# Cytochrome c oxidase subunit 4, mitochondrial (cox4) in Schizosaccharomyces pombe

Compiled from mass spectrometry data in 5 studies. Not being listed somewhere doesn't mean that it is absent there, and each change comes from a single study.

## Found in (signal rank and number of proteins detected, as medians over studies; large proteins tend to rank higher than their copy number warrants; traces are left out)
• cultured cells  rank 470 of 2400 (3 studies, 460 to 620)

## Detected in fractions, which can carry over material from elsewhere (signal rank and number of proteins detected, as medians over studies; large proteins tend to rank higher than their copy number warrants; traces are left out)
• cultured cells, culture medium  rank 180 of 2800 (1 study)

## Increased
• phosphate-free medium for 8 h vs before starvation — Schizosaccharomyces pombe whole-cell lysates — 1.4-fold
• phosphate-free medium for 12 h vs before starvation — Schizosaccharomyces pombe whole-cell lysates — 1.5-fold
• phosphate-free medium for 24 h vs before starvation — Schizosaccharomyces pombe whole-cell lysates — 2.1-fold